## Hepatocyte-specific Atg7 knockout versus control, second cohort: mouse liver cytoplasmic proteome [1-409 of 2048]

Albumin-Cre deletion of floxed Atg7 blocks autophagy in hepatocytes. p62 then accumulates in bodies that trap KEAP1 and activate NRF2. This second set of knockout and Cre-negative control livers was processed as cytoplasmic extracts alongside mice carrying a p62 T352A mutation.

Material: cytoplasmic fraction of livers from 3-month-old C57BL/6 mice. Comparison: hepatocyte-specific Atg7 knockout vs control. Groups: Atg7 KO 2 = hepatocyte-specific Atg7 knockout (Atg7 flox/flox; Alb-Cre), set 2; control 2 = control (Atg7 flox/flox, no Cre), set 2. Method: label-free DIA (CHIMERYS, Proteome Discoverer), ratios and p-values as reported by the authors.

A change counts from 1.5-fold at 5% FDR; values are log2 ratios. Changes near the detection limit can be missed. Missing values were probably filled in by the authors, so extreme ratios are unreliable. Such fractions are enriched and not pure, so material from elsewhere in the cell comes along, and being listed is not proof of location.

Of 6599 proteins compared, 1421 were higher and 627 lower in “Atg7 KO 2” than in “control 2”.

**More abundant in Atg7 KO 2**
symbol	name	log2 fold change
Rsad2	S-adenosylmethionine-dependent nucleotide dehydratase RSAD2	+6.5
Ifit1	Antiviral innate immune response effector IFIT1	+6.4
Gpx2	Glutathione peroxidase 2	+6.4
Gstp2	Glutathione S-transferase P 2	+6.3
Epha2	Ephrin type-A receptor 2	+6.2
Srxn1	Sulfiredoxin-1	+6.1
Ifit2	Interferon-induced protein with tetratricopeptide repeats 2	+5.9
Oas1a	2'-5'-oligoadenylate synthase 1A	+5.8
Psmg3	Proteasome assembly chaperone 3	+5.7
Zmiz2	Zinc finger MIZ domain-containing protein 2	+5.6
Sfn	14-3-3 protein sigma	+5.6
Fam241b	Protein FAM241B	+5.6
Ly6d	Lymphocyte antigen 6D	+5.6
Arhgap30	Rho GTPase-activating protein 30	+5.6
Gstm3	Glutathione S-transferase Mu 3	+5.6
Pls1	Plastin-1	+5.5
Lxn	Latexin	+5.4
Il1rn	Interleukin-1 receptor antagonist protein	+5.2
Gipc2	PDZ domain-containing protein GIPC2	+5.1
Tuba8	Tubulin alpha-8 chain	+5.1
Slc25a24	Mitochondrial adenyl nucleotide antiporter SLC25A24	+5.1
Nqo1	NAD(P)H dehydrogenase [quinone] 1	+5.1
Akr1b7	Aldo-keto reductase family 1 member B7	+5.0
Oasl1	2'-5'-oligoadenylate synthase-like protein 1	+4.9
Slc1a4	Neutral amino acid transporter A	+4.9
Tubb2b	Tubulin beta-2B chain	+4.9
Them6	Protein THEM6	+4.9
Pygb	Glycogen phosphorylase, brain form	+4.8
Mthfd1l	Monofunctional C1-tetrahydrofolate synthase, mitochondrial	+4.8
Osbpl3	Oxysterol-binding protein-related protein 3	+4.8
Tmem165	Putative divalent cation/proton antiporter TMEM165	+4.8
Cmpk2	UMP-CMP kinase 2, mitochondrial	+4.7
Reep4	Receptor expression-enhancing protein 4	+4.7
Spp1	Osteopontin	+4.7
Stx6	Syntaxin-6	+4.6
Tgfbr1	TGF-beta receptor type-1	+4.6
Slc39a4	Zinc transporter ZIP4	+4.6
Ctps1	CTP synthase 1	+4.6
Wipf3	WAS/WASL-interacting protein family member 3	+4.6
Fkbp7	Peptidyl-prolyl cis-trans isomerase FKBP7	+4.5
Cd63	CD63 antigen	+4.5
Plekha2	Pleckstrin homology domain-containing family A member 2	+4.4
Oasl2	2'-5'-oligoadenylate synthase-like protein 2	+4.4
S100a11	Protein S100-A11	+4.4
Pafah1b3	Platelet-activating factor acetylhydrolase IB subunit alpha1	+4.4
Isg15	Ubiquitin-like protein ISG15	+4.4
Atp6ap2	Renin receptor	+4.3
Lcn2	Neutrophil gelatinase-associated lipocalin	+4.3
Hspb1	Heat shock protein beta-1	+4.3
Itga3	Integrin alpha-3	+4.3
Pcnp	PEST proteolytic signal-containing nuclear protein	+4.3
Vav1	Proto-oncogene vav	+4.3
Abcc4	ATP-binding cassette sub-family C member 4	+4.3
Tmem263	Transmembrane protein 263	+4.2
Oas3	2'-5'-oligoadenylate synthase 3	+4.2
Stat6	Signal transducer and transcription activator 6	+4.2
Hcls1	Hematopoietic lineage cell-specific protein	+4.2
Hebp2	Heme-binding protein 2	+4.2
Spats2l	SPATS2-like protein	+4.1
Marcksl1	MARCKS-related protein	+4.1
Fgd3	FYVE, RhoGEF and PH domain-containing protein 3	+4.0
Arhgef16	Rho guanine nucleotide exchange factor 16	+4.0
Cd74	H-2 class II histocompatibility antigen gamma chain	+4.0
Gpx7	Glutathione peroxidase 7	+3.9
Sting1	Stimulator of interferon genes protein	+3.9
Cd68	Macrosialin	+3.9
Mogat2	2-acylglycerol O-acyltransferase 2	+3.9
Mcm4	DNA replication licensing factor MCM4	+3.9
Pgd	6-phosphogluconate dehydrogenase, decarboxylating	+3.9
Golm1	Golgi membrane protein 1	+3.9
Ano10	Anoctamin-10	+3.9
Cyp2a5	Cytochrome P450 2A5	+3.9
Capg	Macrophage-capping protein	+3.9
Vcam1	Vascular cell adhesion protein 1	+3.9
Lgals1	Galectin-1	+3.8
Slc1a1	Excitatory amino acid transporter 3	+3.8
Tmem230	Transmembrane protein 230	+3.8
Gca	Grancalcin	+3.8
Rrm2	Ribonucleoside-diphosphate reductase subunit M2	+3.8
Cdk1	Cyclin-dependent kinase 1	+3.7
Nradd	Death domain-containing membrane protein NRADD	+3.7
Smap	Small acidic protein	+3.7
Cyba	Cytochrome b-245 light chain	+3.7
Ca13	Carbonic anhydrase 13	+3.7
Ccdc50	Coiled-coil domain-containing protein 50	+3.7
Mcm2	DNA replication licensing factor MCM2	+3.7
Ptgr1	Prostaglandin reductase 1	+3.7
Spon2	Spondin-2	+3.7
Zbp1	Z-DNA-binding protein 1	+3.7
Mcm7	DNA replication licensing factor MCM7	+3.6
Naip2	Baculoviral IAP repeat-containing protein 1b	+3.6
Nbr1	Next to BRCA1 gene 1 protein	+3.6
Apobr	Apolipoprotein B receptor	+3.6
Nid1	Nidogen-1	+3.6
Hk2	Hexokinase-2	+3.6
Ccpg1	Cell cycle progression protein 1	+3.6
Htatip2	Protein HTATIP2	+3.6
Cyp2c55	Cytochrome P450 2C55	+3.6
Tmem43	Transmembrane protein 43	+3.6
Sirpa	Tyrosine-protein phosphatase non-receptor type substrate 1	+3.6
Mcm5	DNA replication licensing factor MCM5	+3.5
Ctps2	CTP synthase 2	+3.5
Ndor1	NADPH-dependent diflavin oxidoreductase 1	+3.5
Tspan8	Tetraspanin-8	+3.5
Uap1l1	UDP-N-acetylhexosamine pyrophosphorylase-like protein 1	+3.5
Cc2d1b	Coiled-coil and C2 domain-containing protein 1B	+3.5
Mcm6	DNA replication licensing factor MCM6	+3.5
Trip13	Pachytene checkpoint protein 2 homolog	+3.5
G6pdx	Glucose-6-phosphate 1-dehydrogenase X	+3.5
Marcks	Myristoylated alanine-rich C-kinase substrate	+3.5
Entpd2	Ectonucleoside triphosphate diphosphohydrolase 2	+3.5
Krt19	Keratin, type I cytoskeletal 19	+3.4
Arl6ip5	PRA1 family protein 3	+3.4
Endod1	Endonuclease domain-containing 1 protein	+3.4
Lpcat2	Lysophosphatidylcholine acyltransferase 2	+3.4
Rex1bd	Required for excision 1-B domain-containing protein	+3.4
Tcf25	Ribosome quality control complex subunit TCF25	+3.4
Smc2	Structural maintenance of chromosomes protein 2	+3.4
Tes	Testin	+3.4
Ugt1a7	UDP-glucuronosyltransferase 1A7	+3.4
Slc15a3	Solute carrier family 15 member 3	+3.4
Phgdh	D-3-phosphoglycerate dehydrogenase	+3.4
Tmem41a	Transmembrane protein 41A	+3.3
Stk10	Serine/threonine-protein kinase 10	+3.3
Gstm4	Glutathione S-transferase Mu 4	+3.3
Ak1	Adenylate kinase isoenzyme 1	+3.3
Gsta2	Glutathione S-transferase A2	+3.3
Pros1	Vitamin K-dependent protein S	+3.3
Slc25a17	Peroxisomal membrane protein PMP34	+3.3
Myh14	Myosin-14	+3.3
Ppm1h	Protein phosphatase 1H	+3.3
Lcp2	Lymphocyte cytosolic protein 2	+3.3
Gnpda2	Glucosamine-6-phosphate deaminase 2	+3.3
Pltp	Phospholipid transfer protein	+3.3
Tmem62	Transmembrane protein 62	+3.3
Pcolce	Procollagen C-endopeptidase enhancer 1	+3.3
Rtn4	Reticulon-4	+3.2
Tap2	Antigen peptide transporter 2	+3.2
Stk39	STE20/SPS1-related proline-alanine-rich protein kinase	+3.2
Efemp2	EGF-containing fibulin-like extracellular matrix protein 2	+3.2
Nenf	Neudesin	+3.2
Uxs1	UDP-glucuronic acid decarboxylase 1	+3.2
Herc6	E3 ISG15--protein ligase Herc6	+3.2
Kifap3	Kinesin-associated protein 3	+3.2
Slc6a9	Sodium- and chloride-dependent glycine transporter 1	+3.2
Srd5a3	Polyprenal reductase	+3.2
Plaat3	Phospholipase A and acyltransferase 3	+3.2
Ces2c	Acylcarnitine hydrolase	+3.2
Tsku	Tsukushi	+3.1
Arpp19	cAMP-regulated phosphoprotein 19	+3.1
Fbxo7	F-box only protein 7	+3.1
Eif4e3	Eukaryotic translation initiation factor 4E type 3	+3.1
H2-Q7	H-2 class I histocompatibility antigen, Q7 alpha chain	+3.1
Bag2	BAG family molecular chaperone regulator 2	+3.1
Dck	Deoxycytidine kinase	+3.1
Sptlc1	Serine palmitoyltransferase 1	+3.1
Mfge8	Lactadherin	+3.1
Q9CRC3	UPF0235 protein C15orf40 homolog	+3.1
Abr	Active breakpoint cluster region-related protein	+3.1
Lysmd2	LysM and putative peptidoglycan-binding domain-containing protein 2	+3.1
Atp5if1	ATPase inhibitor, mitochondrial	+3.1
Serpinb6	Serpin B6	+3.0
Ugdh	UDP-glucose 6-dehydrogenase	+3.0
Cstb	Cystatin-B	+3.0
Tmem176b	Transmembrane protein 176B	+3.0
Casp12	Caspase-12	+3.0
Trim12a	Tripartite motif-containing protein 12A	+3.0
Rab3d	Ras-related protein Rab-3D	+3.0
Slc7a8	Large neutral amino acids transporter small subunit 2	+3.0
Cbr1	Carbonyl reductase [NADPH] 1	+3.0
Prkar2b	cAMP-dependent protein kinase type II-beta regulatory subunit	+3.0
Keap1	Kelch-like ECH-associated protein 1	+3.0
Tmf1	TATA element modulatory factor	+3.0
Ephx1	Epoxide hydrolase 1	+3.0
Trim34b	E3 ubiquitin-protein ligase TRIM34B	+3.0
Siglec1	Sialoadhesin	+3.0
Tor2a	Torsin-2A	+3.0
Pfkp	ATP-dependent 6-phosphofructokinase, platelet type	+2.9
Nudt13	NAD(P)H pyrophosphatase NUDT13, mitochondrial	+2.9
Spp2	Secreted phosphoprotein 24	+2.9
Gabarapl2	Gamma-aminobutyric acid receptor-associated protein-like 2	+2.9
Psmb10	Proteasome subunit beta type-10	+2.9
Mlkl	Mixed lineage kinase domain-like protein	+2.9
Lsp1	Lymphocyte-specific protein 1	+2.9
Mpeg1	Macrophage-expressed gene 1 protein	+2.9
Tex264	Testis-expressed protein 264 homolog	+2.9
Map1lc3b	Microtubule-associated protein 1 light chain 3 beta	+2.9
Dpysl3	Dihydropyrimidinase-related protein 3	+2.9
Ap1g2	AP-1 complex subunit gamma-like 2	+2.9
Anxa5	Annexin A5	+2.9
Entpd5	Ectonucleoside triphosphate diphosphohydrolase 5	+2.9
Aig1	Androgen-induced gene 1 protein	+2.9
Tapbp	Tapasin	+2.9
Cand2	Cullin-associated NEDD8-dissociated protein 2	+2.8
Sort1	Sortilin	+2.8
Sptlc2	Serine palmitoyltransferase 2	+2.8
Dynlt1	Dynein light chain Tctex-type 1	+2.8
Prkar1a	cAMP-dependent protein kinase type I-alpha regulatory subunit	+2.8
Rhpn2	Rhophilin-2	+2.8
Gvin1	Interferon-induced very large GTPase 1	+2.8
Rpia	Ribose-5-phosphate isomerase	+2.8
Lacc1	Purine nucleoside phosphorylase LACC1	+2.8
Anxa13	Annexin A13	+2.8
Pdpr	Pyruvate dehydrogenase phosphatase regulatory subunit, mitochondrial	+2.8
Cpb2	Carboxypeptidase B2	+2.8

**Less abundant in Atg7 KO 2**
symbol	protein name	log2 fold change
Sult2a8	Sulfotransferase 2A8	-6.5
Cyp2c37	Cytochrome P450 2C37	-6.4
Mup2	Major urinary protein 2	-6.3
Drp2	Dystrophin-related protein 2	-6.1
Notch1	Neurogenic locus notch homolog protein 1	-5.9
Tmem256	Transmembrane protein 256	-5.8
Slco1a1	Solute carrier organic anion transporter family member 1A1	-5.0
Oat	Ornithine aminotransferase, mitochondrial	-4.9
Mup3	Major urinary protein 3	-4.9
Rab19	Ras-related protein Rab-19	-4.6
Cyp4a10	Cytochrome P450 4A10	-4.6
Acot1	Acyl-coenzyme A thioesterase 1	-4.4
Cyp2c50	Cytochrome P450 2C50	-4.3
Mecp2	Methyl-CpG-binding protein 2	-3.9
Ca14	Carbonic anhydrase 14	-3.8
Slc1a2	Excitatory amino acid transporter 2	-3.8
Slc22a27	Solute carrier family 22 member 27	-3.7
Cyp2c39	Cytochrome P450 2C39	-3.7
Adh4	All-trans-retinol dehydrogenase [NAD(+)] ADH4	-3.7
Hyal1	Hyaluronidase-1	-3.4
Cd163	Scavenger receptor cysteine-rich type 1 protein M130	-3.4
Hal	Histidine ammonia-lyase	-3.3
Retsat	All-trans-retinol 13,14-reductase	-3.2
Cyp2c40	Cytochrome P450 2C40	-3.2
Ca3	Carbonic anhydrase 3	-3.2
Tnfaip8l1	Tumor necrosis factor alpha-induced protein 8-like protein 1	-3.1
Epm2a	Laforin	-3.1
Ppp1r3b	Protein phosphatase 1 regulatory subunit 3B	-3.1
Gjb2	Gap junction beta-2 protein	-3.1
Galc	Galactocerebrosidase	-3.0
Ctsf	Cathepsin F	-3.0
Igfbp2	Insulin-like growth factor-binding protein 2	-3.0
Glul	Glutamine synthetase	-3.0
Lig3	DNA ligase 3	-3.0
Atg7	Ubiquitin-like modifier-activating enzyme ATG7	-2.9
Lhpp	Phospholysine phosphohistidine inorganic pyrophosphate phosphatase	-2.9
Slc10a1	Hepatic sodium/bile acid cotransporter	-2.9
Slc2a9	Solute carrier family 2, facilitated glucose transporter member 9	-2.8
Cyp2c29	Cytochrome P450 2C29	-2.8
Upb1	Beta-ureidopropionase	-2.7
Cmah	Cytidine monophosphate-N-acetylneuraminic acid hydroxylase	-2.7
Enpp1	Ectonucleotide pyrophosphatase/phosphodiesterase family member 1	-2.7
Nectin3	Nectin-3	-2.7
Ninj1	Ninjurin-1	-2.7
Slc6a12	Sodium- and chloride-dependent betaine transporter	-2.6
Tppp	Tubulin polymerization-promoting protein	-2.6
Atp5pf	ATP synthase peripheral stalk subunit F6, mitochondrial	-2.6
Nat8f1	N-acetyltransferase 8F1	-2.6
Sdc4	Syndecan-4	-2.6
Cradd	Death domain-containing protein CRADD	-2.6
Mta2	Metastasis-associated protein MTA2	-2.5
Ptprf	Receptor-type tyrosine-protein phosphatase F	-2.5
Slc2a2	Solute carrier family 2, facilitated glucose transporter member 2	-2.5
Mprip	Myosin phosphatase Rho-interacting protein	-2.5
Bdh2	Dehydrogenase/reductase SDR family member 6	-2.5
Slc38a4	Sodium-coupled neutral amino acid transporter 4	-2.5
Slc39a14	Metal cation symporter ZIP14	-2.5
Atp11c	Phospholipid-transporting ATPase 11C	-2.5
Rdh5	Retinol dehydrogenase 5	-2.4
Slc7a2	Cationic amino acid transporter 2	-2.4
Cyp2e1	Cytochrome P450 2E1	-2.4
Acox1	Peroxisomal acyl-coenzyme A oxidase 1	-2.4
Thrsp	Thyroid hormone-inducible hepatic protein	-2.4
Lgals9	Galectin-9	-2.4
Csrp3	Cysteine and glycine-rich protein 3	-2.4
Aspa	Aspartoacylase	-2.4
Paqr9	Membrane progesterone receptor epsilon	-2.4
Slc16a2	Monocarboxylate transporter 8	-2.3
Atg5	Autophagy protein 5	-2.3
Lifr	Leukemia inhibitory factor receptor	-2.3
Inmt	Indolethylamine N-methyltransferase	-2.3
Tat	Tyrosine aminotransferase	-2.3
Slc43a1	Large neutral amino acids transporter small subunit 3	-2.3
Ghr	Growth hormone receptor	-2.3
Abcb11	Bile salt export pump	-2.2
Slc29a1	Equilibrative nucleoside transporter 1	-2.2
Macrod1	ADP-ribose glycohydrolase MACROD1	-2.2
Slc25a25	Mitochondrial adenyl nucleotide antiporter SLC25A25	-2.2
Fn3k	Fructosamine-3-kinase	-2.2
Ces3b	Carboxylesterase 3B	-2.2
Ass1	Argininosuccinate synthase	-2.2
Slco2b1	Solute carrier organic anion transporter family member 2B1	-2.2
Sdr42e1	Short-chain dehydrogenase/reductase family 42E member 1	-2.2
Ndufaf1	Complex I intermediate-associated protein 30, mitochondrial	-2.2
Immp2l	Mitochondrial inner membrane protease subunit 2	-2.2
Sardh	Sarcosine dehydrogenase, mitochondrial	-2.1
Epb41l5	Band 4.1-like protein 5	-2.1
Urad	2-oxo-4-hydroxy-4-carboxy-5-ureidoimidazoline decarboxylase	-2.1
Slc25a21	Mitochondrial 2-oxodicarboxylate carrier	-2.1
Slc38a3	Sodium-coupled neutral amino acid transporter 3	-2.1
Appl2	DCC-interacting protein 13-beta	-2.1
Nars2	Asparaginyl-tRNA synthetase	-2.1
Atg16l1	Autophagy-related protein 16-1	-2.1
Acot11	Acyl-coenzyme A thioesterase 11	-2.0
Ceacam1	Cell adhesion molecule CEACAM1	-2.0
Gys2	Glycogen [starch] synthase, liver	-2.0
Etnppl	Ethanolamine-phosphate phospho-lyase	-2.0
Ndufa3	NADH dehydrogenase [ubiquinone] 1 alpha subcomplex subunit 3	-2.0
Daam1	Disheveled-associated activator of morphogenesis 1	-2.0
Mat1a	S-adenosylmethionine synthase isoform type-1	-2.0
Ech1	Delta(3,5)-Delta(2,4)-dienoyl-CoA isomerase, mitochondrial	-2.0
Aqp9	Aquaporin-9	-2.0
Mtss1	Protein MTSS 1	-2.0
Slc22a1	Solute carrier family 22 member 1	-2.0
Tox4	TOX high mobility group box family member 4	-2.0
Abcc6	ATP-binding cassette sub-family C member 6	-2.0
Dpp4	Dipeptidyl peptidase 4	-1.9
Herpud1	Homocysteine-responsive endoplasmic reticulum-resident ubiquitin-like domain member 1 protein	-1.9
Kalrn	Kalirin	-1.9
Ces3a	Carboxylesterase 3A	-1.9
Dgat2	Diacylglycerol O-acyltransferase 2	-1.9
Prodh	Proline dehydrogenase 1, mitochondrial	-1.9
Slc30a10	Calcium/manganese antiporter SLC30A10	-1.9
Hpd	4-hydroxyphenylpyruvate dioxygenase	-1.9
Sult1b1	Sulfotransferase 1B1	-1.9
Suox	Sulfite oxidase, mitochondrial	-1.9
Enpep	Glutamyl aminopeptidase	-1.9
Myo1b	Unconventional myosin-Ib	-1.9
Cyp3a25	Cytochrome P450 3A25	-1.9
Asgr2	Asialoglycoprotein receptor 2	-1.9
Cyp3a11	Cytochrome P450 3A11	-1.9
Pck1	Phosphoenolpyruvate carboxykinase, cytosolic [GTP]	-1.9
Pdk2	[Pyruvate dehydrogenase (acetyl-transferring)] kinase isozyme 2, mitochondrial	-1.9
Rgn	Regucalcin	-1.9
Uqcc1	Ubiquinol-cytochrome c reductase complex assembly factor 1	-1.8
Psmb5	Proteasome subunit beta type-5	-1.8
Mgll	Monoglyceride lipase	-1.8
Ece1	Endothelin-converting enzyme 1	-1.8
Bckdhb	2-oxoisovalerate dehydrogenase subunit beta, mitochondrial	-1.8
Zhx3	Zinc fingers and homeoboxes protein 3	-1.8
Cps1	Carbamoyl-phosphate synthase [ammonia], mitochondrial	-1.8
Cyp2j5	Cytochrome P450 2J5	-1.8
Fabp1	Fatty acid-binding protein, liver	-1.8
Kmo	Kynurenine 3-monooxygenase	-1.8
Slco1b2	Solute carrier organic anion transporter family member 1B2	-1.8
Mtfp1	Mitochondrial fission process protein 1	-1.8
Rai14	Ankycorbin	-1.8
Met	Hepatocyte growth factor receptor	-1.8
Ppm1k	Protein phosphatase Mn(2+)-dependent 1K	-1.7
Adck5	Uncharacterized aarF domain-containing protein kinase 5	-1.7
Vwa8	von Willebrand factor A domain-containing protein 8	-1.7
Tmem126b	Complex I assembly factor TMEM126B, mitochondrial	-1.7
Necab1	N-terminal EF-hand calcium-binding protein 1	-1.7
Mlxipl	Carbohydrate-responsive element-binding protein	-1.7
Cyp8b1	7-alpha-hydroxycholest-4-en-3-one 12-alpha-hydroxylase	-1.7
Pdk1	[Pyruvate dehydrogenase (acetyl-transferring)] kinase isozyme 1, mitochondrial	-1.7
Ptprd	Receptor-type tyrosine-protein phosphatase delta	-1.7
Ttc36	Tetratricopeptide repeat protein 36	-1.7
Bckdha	2-oxoisovalerate dehydrogenase subunit alpha, mitochondrial	-1.7
Alkbh7	Alpha-ketoglutarate-dependent dioxygenase alkB homolog 7, mitochondrial	-1.7
Tst	Thiosulfate sulfurtransferase	-1.7
Tmem30a	Cell cycle control protein 50A	-1.7
Smpd1	Sphingomyelin phosphodiesterase	-1.7
Gucd1	Protein GUCD1	-1.7
Ecm1	Extracellular matrix protein 1	-1.6
Prodh2	Hydroxyproline dehydrogenase	-1.6
N4bp2l1	NEDD4-binding protein 2-like 1	-1.6
Asah2	Neutral ceramidase	-1.6
Flot1	Flotillin-1	-1.6
Hibadh	3-hydroxyisobutyrate dehydrogenase, mitochondrial	-1.6
Bltp3b	Bridge-like lipid transfer protein family member 3B	-1.6
Plpp3	Phospholipid phosphatase 3	-1.6
Ttyh2	Protein tweety homolog 2	-1.6
Slc26a1	Sulfate anion transporter 1	-1.6
Sirt4	NAD-dependent protein lipoamidase sirtuin-4, mitochondrial	-1.6
Etfrf1	Electron transfer flavoprotein regulatory factor 1	-1.6
Aadat	Kynurenine/alpha-aminoadipate aminotransferase, mitochondrial	-1.6
Tpm2	Tropomyosin beta chain	-1.6
Cd300lg	CMRF35-like molecule 9	-1.6
Sfxn5	Sideroflexin-5	-1.6
Ido2	Indoleamine 2,3-dioxygenase 2	-1.6
Dmgdh	Dimethylglycine dehydrogenase, mitochondrial	-1.5
Mug1	Murinoglobulin-1	-1.5
Atg3	Ubiquitin-like-conjugating enzyme ATG3	-1.5
Nags	N-acetylglutamate synthase, mitochondrial	-1.5
Pacsin3	Protein kinase C and casein kinase II substrate protein 3	-1.5
Asgr1	Asialoglycoprotein receptor 1	-1.5
Trabd	TraB domain-containing protein	-1.5
Clcn2	Chloride channel protein 2	-1.5
Slc25a46	Mitochondrial outer membrane protein SLC25A46	-1.5
Rap2a	Ras-related protein Rap-2a	-1.5
Atpaf2	ATP synthase mitochondrial F1 complex assembly factor 2	-1.5
Pdcd2	Programmed cell death protein 2	-1.5
Pdzk1	Na(+)/H(+) exchange regulatory cofactor NHE-RF3	-1.5
Abca8b	ABC-type organic anion transporter ABCA8B	-1.5
Gnmt	Glycine N-methyltransferase	-1.5
Efr3a	Protein EFR3 homolog A	-1.5
Acp5	Tartrate-resistant acid phosphatase type 5	-1.5
Cd82	CD82 antigen	-1.5
Acadsb	Short/branched chain specific acyl-CoA dehydrogenase, mitochondrial	-1.5
Hykk	Hydroxylysine kinase	-1.5
C2cd2l	Phospholipid transfer protein C2CD2L	-1.5
Kiaa1671	Uncharacterized protein KIAA1671	-1.5
Nmnat3	Nicotinamide/nicotinic acid mononucleotide adenylyltransferase 3	-1.5
Abat	4-aminobutyrate aminotransferase, mitochondrial	-1.5
Mtatp6	ATP synthase F(0) complex subunit a	-1.5
Ca5a	Carbonic anhydrase 5A, mitochondrial	-1.5
Ahcy	Adenosylhomocysteinase	-1.5
Aspdh	Aspartate dehydrogenase domain-containing protein	-1.5
Txnrd2	Thioredoxin reductase 2, mitochondrial	-1.5
Plin5	Perilipin-5	-1.5
Hmgcs2	Hydroxymethylglutaryl-CoA synthase, mitochondrial	-1.5
Abca6	ATP-binding cassette sub-family A member 6	-1.4
Abcb10	ATP-binding cassette sub-family B member 10, mitochondrial	-1.4

NRF2 targets (Nqo1, Gpx2, Srxn1, Gstp2, Gstm3, Akr1b7) and interferon-stimulated proteins (Rsad2, Ifit1, Oas1a) are among the largest increases. Major urinary proteins, Cyp2c enzymes and Sult2a8 drop. The macrophage marker Cd163 is lower, and the glycogen regulators laforin and Ppp1r3b fall.